Title: PUX13, Plant UBX domain-containing protein 13 in Arabidopsis thaliana [Q9C5G7]

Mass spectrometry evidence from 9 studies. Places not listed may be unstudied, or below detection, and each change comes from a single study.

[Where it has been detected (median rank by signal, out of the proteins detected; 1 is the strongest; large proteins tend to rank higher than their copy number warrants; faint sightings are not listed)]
• mature pollen | #2100 of 3700 (1 study)
• seedling | #3000 of 5400 (4 studies, 2500 to 3800)
• whole plant | #5200 of 10000 (1 study)

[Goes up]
• Arabidopsis thaliana Col-0 plants | nitrogen starvation vs control with nitrogen | 2.4x (n=4)
• Arabidopsis thaliana plants | nitrogen starvation vs control with nitrogen, in atg5 knockout | 2.1x (n=4)
• Arabidopsis thaliana plants | nitrogen starvation vs control with nitrogen, in atg7 knockout | 2.5x (n=4)

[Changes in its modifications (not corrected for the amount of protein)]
• K202 ubiquitination (K-ε-GG) (Q9C5G7): 10-day-old Arabidopsis thaliana seedlings | dexamethasone (10 µM, 6 h, VND7 induction) vs mock, in VND7-VP16-GR line | 2.4x lower (n=4)
• S285 phosphorylation (Q9C5G7): Arabidopsis thaliana suspension cell cultures | phosphate vs phosphate-starved | 12x higher (n=4)
• S285 phosphorylation (Q9C5G7): Arabidopsis thaliana suspension cell cultures | phosphate vs phosphite | 3.2x higher (n=3)
• S287 phosphorylation (Q9C5G7): Arabidopsis thaliana suspension cell cultures | phosphate vs phosphate-starved | 9.5x higher (n=4)
• S289 phosphorylation (Q9C5G7): Arabidopsis thaliana suspension cell cultures | phosphate vs phosphate-starved | 8.2x higher (n=4)